**Mybl2 Myb-related protein B in Mus musculus [P48972]**

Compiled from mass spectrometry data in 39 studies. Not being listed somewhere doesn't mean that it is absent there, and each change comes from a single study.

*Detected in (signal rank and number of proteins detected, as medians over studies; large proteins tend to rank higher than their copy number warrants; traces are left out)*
• CGR8 cells; rank 1700 of 6000 (1 study)
• E0771 cells; rank 2700 of 6000 (1 study)
• ML-1 cells; rank 3200 of 7000 (1 study)
• embryonic stem cells; rank 3200 of 5700 (13 studies, middle half 2700 to 3900)
• gastruloids; rank 3100 of 5000 (1 study)
• Th2 cells; rank 4100 of 7200 (1 study)
• pluripotent stem cells; rank 4200 of 7000 (1 study)
• CD8+ T cells; rank 4200 of 6800 (1 study)
• blood progenitor cells; rank 5700 of 8300 (1 study)

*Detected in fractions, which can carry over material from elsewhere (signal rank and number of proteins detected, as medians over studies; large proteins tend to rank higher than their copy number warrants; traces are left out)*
• embryonic stem cells, chromatin; rank 760 of 5700 (2 studies, 490 to 1000)
• embryonic stem cells, nuclear extract; rank 960 of 3800 (1 study)
• embryonic stem cells, nucleus; rank 1500 of 6700 (1 study)

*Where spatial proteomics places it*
• nuclear chromatin; E14TG2a cells
• chromatin; E14TG2a cells

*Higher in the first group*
• LPS + IL-4 stimulation vs naive — primary B cells from mouse lymph nodes, activated in culture — quantified only in LPS + IL-4 (n=3)
• LPS and IL-4 (24 h) vs naive — CD19+ B cells sorted from lymph nodes of adult C57BL/6 mice — quantified only in LPS + IL-4 (n=3)
• anti-CD40 + IL-4 (40 h) vs naive — B cells purified from lymph nodes of adult C57BL/6 mice — quantified only in CD40 + IL-4 (n=3)
• anti-IgM + anti-CD40 (40 h) vs naive — B cells purified from lymph nodes of adult C57BL/6 mice — quantified only in IgM + CD40 (n=3)
• anti-IgM + anti-CD40 + IL-4 (40 h) vs naive — B cells purified from lymph nodes of adult C57BL/6 mice — quantified only in IgM + CD40 + IL-4 (n=3)
• anti-IgM + IL-4 (40 h) vs naive — B cells purified from lymph nodes of adult C57BL/6 mice — quantified only in IgM + IL-4 (n=3)
• CD3/CD28 stimulation for 48 h vs not stimulated, Foxk1 knockout — CD8+ T cells from wild-type mice — quantified only in KO 48 h (n=4)
• 2i + LIF medium vs serum + LIF medium — chromatin purified by SPACE from 46C mouse embryonic stem cells — 2.2-fold (n=2)
• Kdm5b knockout pool vs wild type, both with LPS for 24 h — immortalized adult-derived mouse microglial (IMG) cells — 1.7-fold (n=3)

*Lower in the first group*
• rapamycin vs no rapamycin, both with anti-IgM + anti-CD40 + IL-4 — primary B cells from mouse lymph nodes, activated in culture — quantified only in IgM+CD40+IL-4 (n=3)
• midostaurin (100 nM, 24 h) vs untreated — subcellular fractions of mouse Ba/F3 cells expressing FLT3-ITD in the juxtamembrane domain — 4.1-fold (n=3)
• 24 h starvation vs untreated — cultured Kras-driven mouse cancer cells (PMXS vector control line) — 1.3-fold (n=3)
• 48 h of epiblast-like cell induction vs untreated — mouse embryonic stem cells (E14TG2a) differentiated towards epiblast-like cells — 2.9-fold (n=4)
• 72 h of epiblast-like cell induction vs untreated — mouse embryonic stem cells (E14TG2a) differentiated towards epiblast-like cells — 5.3-fold (n=4)
• epiblast-like cells (48 h differentiation) vs naive embryonic stem cells, both wild type — epiblast-like cells differentiated for 48 h from mouse J1 embryonic stem cells vs naive mouse J1 embryonic stem cells cultured in 2i/LIF — 3.3-fold (n=3)
• 72 h vs 0 h — mouse embryonic stem cell-derived gastruloids — quantified only in 0 h (n=3)
• 96 h vs 0 h — mouse embryonic stem cell-derived gastruloids — quantified only in 0 h (n=3)
• 120 h vs 0 h — mouse embryonic stem cell-derived gastruloids — quantified only in 0 h (n=3)

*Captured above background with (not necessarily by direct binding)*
• HA-IKZF1 wild-type pull-down vs control cells pull-down — anti-HA pull-downs from mouse B3 pre-B cells — quantified only in IKZF1 wild type (n=3)
• BirA*-LSD1 pull-down vs BirA*-NLS, before retinoic acid — streptavidin pull-downs from mouse embryonic stem cells stably expressing BirA* fusion proteins — 4.7-fold (n=4)
• BirA*-LSD1 pull-down vs BirA*-NLS, retinoic acid for 24 h — streptavidin pull-downs from mouse embryonic stem cells stably expressing BirA* fusion proteins — 10-fold (n=4)
• BirA*-LSD1 pull-down vs BirA*-NLS, retinoic acid for 66 h — streptavidin pull-downs from mouse embryonic stem cells stably expressing BirA* fusion proteins — 11-fold (n=4)
• full-length ZFP57-TurboID pull-down vs TurboID alone — streptavidin pull-downs of biotinylated proteins from nuclei of mouse embryonic stem cells — 3-fold (n=4)
• biotin-labelled p300 proximity pull-down vs no-biotin control — streptavidin pull-downs from mouse embryonic stem cells expressing a p300 proximity-labelling fusion — quantified only in Plus biotin (n=6)

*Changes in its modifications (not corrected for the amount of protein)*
• S238 and/or S239 phosphorylation (P48972): JAK2 V617F vs wild-type JAK2, both untreated — mouse Ba/F3 pro-B cells expressing JAK2 — 1.7-fold higher (n=4)
• S238 and/or S239 phosphorylation (P48972): ruxolitinib and EPO vs EPO alone, wild-type JAK2 — mouse Ba/F3 pro-B cells expressing JAK2 — 1.7-fold higher (n=4)
• S238 and/or S239 phosphorylation (P48972): 72 h of epiblast-like cell induction vs untreated — mouse embryonic stem cells (E14TG2a) differentiated towards epiblast-like cells — 3.2-fold lower (n=4)
• S282 and/or S283 phosphorylation (P48972): JAK2 V617F vs wild-type JAK2, both untreated — mouse Ba/F3 pro-B cells expressing JAK2 — quantified only in V617F untreated (n=4)
• S283 phosphorylation (P48972): HBSS starvation (1 h) vs fed DMEM, in ULK1-re-expressing cells — ULK1/ULK2 double knockout mouse embryonic fibroblasts — 1.6-fold lower (n=5)
• S396 phosphorylation (P48972): 1 h of epiblast-like cell induction vs untreated — mouse embryonic stem cells (E14TG2a) differentiated towards epiblast-like cells — 5.1-fold lower (n=4)
• S396 phosphorylation (P48972): 72 h of epiblast-like cell induction vs untreated — mouse embryonic stem cells (E14TG2a) differentiated towards epiblast-like cells — 2.8-fold lower (n=4)
• S411 phosphorylation (P48972): JAK2 V617F vs wild-type JAK2, both untreated — mouse Ba/F3 pro-B cells expressing JAK2 — 2.2-fold higher (n=4)
• S411 phosphorylation (P48972): EPO vs untreated, wild-type JAK2 — mouse Ba/F3 pro-B cells expressing JAK2 — quantified only in WT untreated (n=4)
• S411 phosphorylation (P48972): Ybx1 shRNA knockdown vs non-targeting shRNA — mouse Ba/F3 pro-B cells expressing JAK2 V617F — 3.3-fold higher (n=4)
• S411 phosphorylation (P48972): 72 h of epiblast-like cell induction vs untreated — mouse embryonic stem cells (E14TG2a) differentiated towards epiblast-like cells — 2-fold lower (n=4)
• S424 phosphorylation (P48972): 1-NM-PP1 vs DMSO pretreatment, both with 4OHT induction — Erk1-knockout, Erk2-null mouse embryonic stem cells expressing analogue-sensitive Erk2 Q103A and inducible cRAF-ErT2 — 1.4-fold lower (n=3)
• S475 phosphorylation (P48972): 1-NM-PP1 vs DMSO pretreatment, both with 4OHT induction — Erk1-knockout, Erk2-null mouse embryonic stem cells expressing analogue-sensitive Erk2 Q103A and inducible cRAF-ErT2 — 1.5-fold higher (n=3)
• T408 phosphorylation (P48972): etoposide (0.5 µM, 4 h) vs untreated — mouse embryonic stem cells grown in SILAC medium — 1.7-fold lower (n=2)
• T490 phosphorylation (P48972): HBSS starvation (1 h) vs fed DMEM, in ULK1-re-expressing cells — ULK1/ULK2 double knockout mouse embryonic fibroblasts — 3.3-fold lower (n=5)
• T542 phosphorylation (P48972): HBSS starvation (1 h) vs fed DMEM, in ULK1-re-expressing cells — ULK1/ULK2 double knockout mouse embryonic fibroblasts — 2.5-fold lower (n=5)